# Mycobacterium tuberculosis PPE32 PPE family protein PPE32

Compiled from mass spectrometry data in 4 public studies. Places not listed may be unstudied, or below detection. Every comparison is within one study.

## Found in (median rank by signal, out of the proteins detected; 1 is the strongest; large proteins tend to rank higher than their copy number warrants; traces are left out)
• cultured cells [rank 1400 of 2500 (3 studies, 1300 to 1700)]

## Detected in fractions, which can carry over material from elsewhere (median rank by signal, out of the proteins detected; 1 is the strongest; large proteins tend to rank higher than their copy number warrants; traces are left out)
• cultured cells, culture medium [rank 43 of 730 (1 study)]

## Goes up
• acid stress pH 4.5 vs pH 6.5 [cell lysate of Mycobacterium tuberculosis clinical isolate S169 cultures]: 1.5× (n=3)

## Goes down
• acid stress pH 4.5 vs pH 6.5 [culture filtrate of Mycobacterium tuberculosis clinical isolate S169 cultures]: 1.6× (n=3)